## RBM5 (RNA-binding protein 5), Homo sapiens (entries 1 to 263 of 527)

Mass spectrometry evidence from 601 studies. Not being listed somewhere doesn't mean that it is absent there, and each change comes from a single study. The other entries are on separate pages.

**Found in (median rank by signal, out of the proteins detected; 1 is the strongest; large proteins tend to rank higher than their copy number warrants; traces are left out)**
• myotubes — no. 150 of 4800 (1 study)
• lymphoma cell lines — no. 1100 of 9100 (1 study)
• OCI-Ly1 cells — no. 1100 of 7900 (1 study)
• SEM cells — no. 1200 of 8100 (1 study)
• 2-cell embryo — no. 1000 of 6100 (1 study)
• germinal vesicle oocytes — no. 1000 of 6000 (1 study)
• Flp-In T-REx 293 cells — no. 1500 of 8300 (1 study)
• liver spheroids — no. 1300 of 5900 (1 study)
• iPSC-derived neural cells — no. 1600 of 8300 (1 study)
• K029A cells — no. 1400 of 6600 (1 study)
• MEL202 R625G-DEG cells — no. 1600 of 7900 (1 study)
• iPSC-derived midbrain progenitor cells — no. 1500 of 6700 (1 study)
• spleen — no. 1100 of 3200 (1 study)
• neural stem cells — no. 1700 of 8400 (2 studies, 1600 to 1800)
• QH cells — no. 1200 of 3500 (1 study)
• TIG-3 cells — no. 1700 of 6700 (1 study)
• JJN-3 cells — no. 1900 of 8400 (1 study)
• fibroblasts (Homo sapiens with Human betaherpesvirus 5) — no. 1700 of 6900 (1 study)
• RC-K8 cells — no. 1900 of 7800 (1 study)
• Merkel cell carcinoma xenograft tumor (Homo sapiens with Mus musculus) — no. 2400 of 11000 (1 study)
• CHP-212 cells — no. 1000 of 1900 (1 study)
• embryoid bodies — no. 1900 of 7200 (1 study)
• KBM-7 cells — no. 2000 of 7500 (1 study)
• bone marrow plasma cells — no. 1800 of 5900 (1 study)
• CD4+ T cells — no. 2100 of 7700 (2 studies, 1600 to 2500)
• H1792 cells — no. 1300 of 2900 (1 study)
• HPAC cells — no. 1900 of 6100 (1 study)
• HL-60 cells — no. 1900 of 5500 (4 studies, 1700 to 3300)
• WM239A cells — no. 2100 of 7200 (1 study)
• trophectoderm-like cells — no. 2300 of 8600 (1 study)
• KM12 cells — no. 2100 of 6700 (1 study)
• 1BR3-hTERT cells — no. 2200 of 7400 (1 study)
• giant cell tumor of bone cells — no. 2100 of 7000 (1 study)
• ovarian clear cell carcinoma cells — no. 2000 of 6100 (1 study)
• HaCaT cells (Homo sapiens with Human alphaherpesvirus 1) — no. 2000 of 5800 (1 study)
• VL-17A cells — no. 2100 of 6100 (1 study)
• HBEC3-KT cells — no. 1800 of 4600 (1 study)
• 1321N1 cells — no. 2800 of 11000 (1 study)
• Ishikawa cells — no. 2200 of 6800 (1 study)
• Hs 578T cells — no. 2000 of 5600 (2 studies, 1300 to 2700)
• neural progenitor cells — no. 2300 of 7300 (3 studies, 2200 to 2800)
• MD55A3 cells — no. 2400 of 7700 (1 study)
• T-ALL cells — no. 1900 of 4800 (2 studies, 1500 to 2300)
• OE33 cells — no. 1700 of 3700 (1 study)
• NALM-6 cells — no. 2500 of 8100 (1 study)
• peripheral blood AML blasts — no. 2100 of 5500 (1 study)
• HMC3 cells — no. 2600 of 8100 (2 studies, 2500 to 2600)
• kidney organoids — no. 1900 of 4200 (1 study)
• RPMI-8226 cells — no. 2300 of 6200 (2 studies, 1900 to 2600)
• H1299 cells — no. 2500 of 7300 (3 studies, 2400 to 5100)
• HFFF-TERT fibroblasts (Homo sapiens with Human betaherpesvirus 5) — no. 2400 of 7000 (2 studies, 2400 to 2500)
• T-REx-293 cells — no. 2800 of 8900 (1 study)
• embryonic stem cells — no. 2700 of 8100 (4 studies, 2200 to 3400)
• naive pluripotent stem cells — no. 1900 of 4300 (1 study)
• KMS-34 cells — no. 2100 of 4700 (1 study)
• VCaP cells — no. 2400 of 6300 (2 studies, 1900 to 2900)
• T cells — no. 2100 of 4700 (2 studies, 1900 to 2300)
• MEG-01 cells — no. 2600 of 7400 (1 study)
• SNU-C5 cells (Homo sapiens with Escherichia coli) — no. 2900 of 9100 (1 study)
• N/TERT-1 keratinocytes — no. 2600 of 6900 (1 study)
• AML cells — no. 2400 of 5800 (4 studies, 1800 to 3200)
• T2 cells — no. 2100 of 4700 (1 study)
• intermediate monocytes — no. 2000 of 4100 (1 study)
• NCI-H1568 cells — no. 2700 of 7200 (1 study)
• NCI-H929 cells — no. 2900 of 8500 (1 study)
• SK-MEL-28 cells — no. 3300 of 11000 (1 study)
• TEX cells — no. 2600 of 6800 (1 study)
• ARPE-19 cells — no. 2900 of 8300 (1 study)
• CD8+ CAR-T cells — no. 2500 of 6400 (1 study)
• SCC13 cells — no. 2100 of 4400 (1 study)
• fibroblasts — no. 2700 of 7300 (3 studies, 2500 to 3400)
• SNU-C5 cells — no. 2900 of 8000 (1 study)
• foreskin fibroblasts — no. 2700 of 7200 (1 study)
• RKO cells — no. 2700 of 7100 (4 studies, 2200 to 3300)
• gastric cancer cell lines — no. 2800 of 7500 (1 study)
• D283 Med cells — no. 3200 of 9600 (1 study)
• pluripotent stem cells — no. 2400 of 5600 (1 study)
• BLM cells — no. 2800 of 7700 (1 study)
• iPS cells — no. 2700 of 7100 (2 studies, 2600 to 2900)
• Burkitt lymphoma tumor — no. 2300 of 4900 (1 study)
• memory T cells — no. 2400 of 5500 (1 study)
• HAP1 cells — no. 2700 of 7100 (11 studies, middle half 2100 to 3200)
• lung adenocarcinoma cells — no. 2800 of 7100 (2 studies, 1700 to 3800)
• osteosarcoma cells — no. 2700 of 7100 (1 study)
• induced neurons — no. 2900 of 7600 (3 studies, 2300 to 4100)
• iPSC-derived neuronal cells — no. 2900 of 7600 (1 study)
• SW480 cells — no. 2700 of 6900 (7 studies, 1500 to 4400)
• bone marrow mesenchymal stem cells — no. 2800 of 7100 (1 study)
• HT-1080 cells — no. 3100 of 8500 (2 studies, 3000 to 3100)
• mobilized peripheral blood CD34+ cells — no. 3000 of 8300 (1 study)
• U-87 MG cells — no. 2900 of 7900 (2 studies, 1900 to 4000)
• HLE-B3 cells — no. 2300 of 4600 (1 study)
• SIG-M5 cells — no. 2500 of 5800 (1 study)
• stem cell-derived cerebral organoids — no. 2500 of 5600 (1 study)
• MDA-MB-231 cells — no. 2600 of 5900 (18 studies, middle half 2000 to 3200)
• NCI-H1975 cells — no. 3000 of 7900 (1 study)
• SK-MEL-147 cells — no. 3000 of 8000 (1 study)
• prostate cancer organoids — no. 2800 of 7100 (1 study)
• HEL cells — no. 2500 of 5500 (1 study)
• Kasumi-1 cells — no. 2300 of 4500 (3 studies, 1300 to 2900)
• CD34+ hematopoietic stem/progenitor cells — no. 2800 of 7000 (1 study)
• dentate gyrus — no. 2400 of 4900 (1 study)
• MDA-MB-468 cells — no. 3600 of 11000 (1 study)
• dermal microvascular endothelial cells — no. 2800 of 6700 (2 studies, 2700 to 2900)
• iPSC-derived neurons — no. 3100 of 8100 (3 studies, 2900 to 4800)
• NB1 cells — no. 3100 of 8300 (2 studies, 2200 to 4000)
• naive T cells — no. 2500 of 5400 (1 study)
• HEK293T cells — no. 2800 of 6400 (25 studies, middle half 2300 to 3300)
• SaOS-2 cells — no. 2500 of 5400 (2 studies, 1800 to 3300)
• Caco-2 cells — no. 2500 of 5100 (2 studies, 1500 to 3500)
• acute myeloid leukemia cells — no. 2300 of 4300 (1 study)
• DLD-1 cells — no. 3100 of 7800 (4 studies, 1600 to 3700)
• SD-1 cells — no. 2700 of 5700 (1 study)
• Jurkat cells — no. 2900 of 6700 (12 studies, middle half 2700 to 3300)
• MM6 cells — no. 2700 of 5900 (1 study)
• iPSC-derived cardioids — no. 2400 of 4600 (1 study)
• breast tumor — no. 2500 of 4700 (2 studies, 2300 to 2600)
• THP-1 macrophages (Homo sapiens with Vaccinia virus) — no. 3000 of 7200 (1 study)
• mesenchymal stem cells — no. 3000 of 6900 (2 studies, 2300 to 3700)
• brain endothelial cells — no. 3300 of 8500 (1 study)
• colon cancer cells — no. 2800 of 6100 (1 study)
• A549-ACE2 cells — no. 2700 of 5700 (2 studies, 2100 to 3400)
• RS4;11 cells — no. 2800 of 5800 (1 study)
• HCT116 cells — no. 2800 of 6100 (22 studies, middle half 2600 to 3100)
• leukemic stem/progenitor cells — no. 3200 of 7800 (1 study)
• cancer cell lines — no. 3000 of 6900 (2 studies, 2500 to 3500)
• testis — no. 2800 of 5700 (1 study)
• DAOY cells — no. 3100 of 7000 (1 study)
• aortic endothelial cells — no. 3400 of 8600 (1 study)
• HFFF2 cells (Homo sapiens with Human betaherpesvirus 5) — no. 3000 of 6800 (1 study)
• K562 cells — no. 3000 of 6900 (17 studies, middle half 2600 to 3400)
• Mono-Mac-6 cells — no. 2800 of 6000 (1 study)
• MelJuSo cells — no. 3000 of 6700 (1 study)
• HEK293 Flp-In cells — no. 3400 of 8400 (1 study)
• H441 cells — no. 3200 of 7600 (3 studies, 2000 to 4100)
• NLF cells — no. 2200 of 3600 (1 study)
• iPSC-derived microglia — no. 3000 of 6700 (2 studies, 2800 to 3200)
• neurons — no. 2800 of 5800 (1 study)
• LP-1 cells — no. 3300 of 8100 (1 study)
• THP-1 cells — no. 2900 of 5900 (12 studies, middle half 2300 to 3300)
• iPSC-derived dopaminergic neurons — no. 3500 of 8800 (1 study)
• HT-29 cells — no. 3400 of 8300 (4 studies, 2400 to 4900)
• NB4 cells — no. 2900 of 6000 (1 study)
• KM12L4a cells — no. 2800 of 5600 (1 study)
• U-937 cells — no. 2900 of 6100 (4 studies, 2100 to 3600)
• KG-1a cells — no. 2900 of 6000 (1 study)
• AMO-1 cells — no. 2400 of 3900 (2 studies, 1200 to 3500)
• SW1990 cells — no. 3200 of 7000 (1 study)
• HepG2 cells — no. 3200 of 7200 (15 studies, middle half 2800 to 3600)
• SK-MEL-2 cells — no. 3100 of 6600 (1 study)
• Mast97 cells — no. 3500 of 8700 (1 study)
• LS180 cells — no. 4000 of 11000 (1 study)
• A2780 cells — no. 3300 of 7600 (2 studies, 2800 to 3800)
• HUVEC — no. 3300 of 7500 (4 studies, 3100 to 3600)
• OVCAR-8 cells — no. 3000 of 6300 (2 studies, 2500 to 3600)
• cerebral organoids — no. 3100 of 6500 (6 studies, 1400 to 3800)
• SU.86.86 cells — no. 3400 of 7900 (1 study)
• tumor pericytes — no. 2900 of 5600 (1 study)
• KG-1 cells — no. 3000 of 6000 (1 study)
• peripheral blood leukemia cells — no. 2900 of 5600 (3 studies, 2400 to 2900)
• peripheral blood mononuclear cells — no. 3000 of 6100 (4 studies, 1900 to 4200)
• Ramos cells — no. 3100 of 6600 (1 study)
• lung endothelial cells — no. 3600 of 8500 (1 study)
• HaCaT cells — no. 3500 of 8400 (3 studies, 2000 to 4000)
• osteoblasts — no. 3200 of 7100 (1 study)
• PLB-985 cells — no. 3000 of 5900 (1 study)
• liver endothelial cells — no. 3600 of 8400 (1 study)
• AML blasts — no. 2900 of 5800 (2 studies, 2600 to 3200)
• induced pluripotent stem cells — no. 3400 of 7800 (12 studies, middle half 3000 to 4100)
• cervical squamous cell carcinoma cells — no. 3100 of 6300 (1 study)
• OVCAR-3 cells — no. 3600 of 8700 (2 studies, 3200 to 4100)
• A549-ACE2 cells (Homo sapiens with Severe acute respiratory syndrome coronavirus 2) — no. 2900 of 5700 (2 studies, 2400 to 3400)
• double-positive cells — no. 3000 of 5800 (1 study)
• pancreatic cancer cells — no. 3100 of 6300 (3 studies, 2400 to 3500)
• hematopoietic stem cells — no. 2300 of 3500 (1 study)
• NCI-H660 cells — no. 3800 of 9500 (1 study)
• lung — no. 3900 of 9800 (2 studies, 3500 to 4200)
• MOLT-4 cells — no. 2900 of 5600 (2 studies, 2200 to 3600)
• cardiac endothelial cells — no. 3600 of 8400 (1 study)
• MAST109 cells — no. 3700 of 8700 (1 study)
• T47D cells — no. 3000 of 5800 (2 studies, 2500 to 3500)
• T24 cells — no. 3500 of 7700 (2 studies, 3200 to 3700)
• MCF-7 cells — no. 3300 of 7000 (14 studies, middle half 2400 to 3900)
• SW620 cells — no. 3200 of 6800 (3 studies, 3100 to 4100)
• endothelial colony forming cells — no. 3600 of 8300 (1 study)
• LNCaP cells — no. 3200 of 6400 (4 studies, 2800 to 3400)
• A549-hACE2 cells — no. 3200 of 6700 (1 study)
• EA.hy926 cells — no. 3500 of 7900 (2 studies, 2900 to 4100)
• BT-549 cells — no. 3300 of 7000 (3 studies, 2200 to 3400)
• MM.1S cells — no. 3000 of 5900 (5 studies, 2200 to 3200)
• HEL92.1.7 cells — no. 3000 of 5800 (1 study)
• PL-21 cells — no. 3000 of 5700 (1 study)
• SH-SY5Y cells — no. 3500 of 7500 (12 studies, middle half 3100 to 3700)
• MIA PaCa-2 cells — no. 3200 of 6500 (6 studies, 2600 to 4300)
• iPSC-derived retinal pigment epithelium — no. 3500 of 7600 (1 study)
• prostate cancer cells — no. 3900 of 9600 (1 study)
• BE(2)-C cells — no. 3500 of 7400 (1 study)
• A549-hACE2 cells (Homo sapiens with Severe acute respiratory syndrome coronavirus 2) — no. 3300 of 6700 (1 study)
• fibroblasts (Homo sapiens with Murine respirovirus) — no. 3400 of 7300 (1 study)
• 293T cells — no. 3500 of 7600 (1 study)
• LPS141 cells — no. 3300 of 6600 (1 study)
• Flp-In 293 cells — no. 3500 of 7700 (1 study)
• JeKo-1 cells — no. 3000 of 5500 (1 study)
• KYSE-270 cells — no. 3700 of 8300 (1 study)
• kidney tubular epithelial cells — no. 3900 of 9200 (1 study)
• MV4-11 cells — no. 3300 of 6700 (5 studies, 2600 to 3700)
• U2OS cells — no. 3300 of 6700 (12 studies, middle half 2500 to 4000)
• HFFF2 cells — no. 3300 of 6700 (1 study)
• Hep3B2.1-7 cells — no. 3300 of 6600 (1 study)
• iPSC-derived cardiac cells — no. 3400 of 6800 (1 study)
• medulloblastoma — no. 3600 of 7700 (2 studies, 3300 to 3800)
• kidney endothelial cells — no. 3700 of 8500 (1 study)
• 293T cells (Homo sapiens with Severe acute respiratory syndrome coronavirus 2) — no. 3500 of 7600 (1 study)
• LM2 cells — no. 3500 of 7400 (1 study)
• OCI-AML3 cells — no. 3200 of 6000 (1 study)
• iPSC-derived endothelial cells — no. 3400 of 6700 (1 study)
• MDA-MB-231-LM2 cells — no. 3100 of 5600 (1 study)
• lentoid bodies — no. 3800 of 8700 (1 study)
• H460 cells — no. 3300 of 6500 (1 study)
• A431 cells — no. 3700 of 8000 (2 studies, 3000 to 4400)
• HEK293 cells — no. 3500 of 7100 (29 studies, middle half 2600 to 3900)
• vertebra — no. 3100 of 5700 (1 study)
• A375R cells — no. 3100 of 5600 (1 study)
• RD cells — no. 3600 of 7700 (2 studies, 3300 to 4000)
• LGG275 astrocytoma cells — no. 3000 of 5300 (1 study)
• iPSC-derived macrophages — no. 4000 of 9100 (1 study)
• SNU-423 cells — no. 3400 of 6600 (1 study)
• MKL-1 cells (Homo sapiens with Merkel cell polyomavirus) — no. 2600 of 3900 (1 study)
• pancreatic tumor — no. 3800 of 8200 (2 studies, 3600 to 4000)
• SW1463 cells — no. 3900 of 8600 (1 study)
• blood outgrowth endothelial cells — no. 3800 of 8300 (1 study)
• OPM-2 cells — no. 3800 of 8100 (1 study)
• blastocyst — no. 3200 of 5800 (1 study)
• MOLM-13 cells — no. 3200 of 5800 (3 studies, 1600 to 3500)
• COR-L24 cells — no. 3900 of 8500 (1 study)
• iPSC-derived cardiomyocytes — no. 3400 of 6400 (4 studies, 2100 to 4400)
• NBL-S cells — no. 2600 of 3900 (1 study)
• pleura — no. 3200 of 5500 (1 study)
• EOL-1 cells — no. 3200 of 5900 (1 study)
• Caco-2 cells (Homo sapiens with Severe acute respiratory syndrome coronavirus 2) — no. 3300 of 6100 (2 studies, 3000 to 3600)
• hESC-derived organoids — no. 3600 of 7200 (1 study)
• medulloblastoma tumor — no. 3900 of 8300 (1 study)
• OV231 cells — no. 3600 of 7200 (1 study)
• hTERT RPE-1 cells — no. 3800 of 7800 (2 studies, 3400 to 4100)
• glioma stem cells — no. 3900 of 8500 (2 studies, 3700 to 4200)
• Huh7 cells (Homo sapiens with Severe acute respiratory syndrome coronavirus 2) — no. 3700 of 7600 (1 study)
• Huh7 cells — no. 3700 of 7500 (8 studies, middle half 3400 to 4100)
• skin fibroblasts — no. 3200 of 5700 (3 studies, 2400 to 5800)
• tumor — no. 3400 of 6200 (1 study)
• KM12C cells — no. 3500 of 6800 (1 study)
• AsPC-1 cells — no. 3500 of 6700 (1 study)
• OCI-AML2 cells — no. 3300 of 6100 (1 study)
• cholangiocytes — no. 3700 of 7500 (1 study)
• hepatocytes — no. 3100 of 5200 (1 study)
• skin tumor — no. 3500 of 6500 (1 study)
• A549 cells (Homo sapiens with Simian adenovirus Y25 with Severe acute respiratory syndrome coronavirus 2) — no. 3400 of 6400 (1 study)
• HFFF-TERT fibroblasts (Homo sapiens with human cytomegalovirus) — no. 3300 of 5800 (1 study)
• NCI-H2030 cells — no. 3200 of 5600 (2 studies, 3200 to 3300)
• PC-3 cells — no. 3600 of 6900 (5 studies, 3000 to 4100)
• OCI-AML5 cells — no. 3300 of 5900 (1 study)
• umbilical vein endothelial cells — no. 3300 of 5900 (3 studies, 2900 to 4500)
• BeWo b30 cells — no. 2800 of 4000 (1 study)
• KM12SM cells — no. 3600 of 6700 (1 study)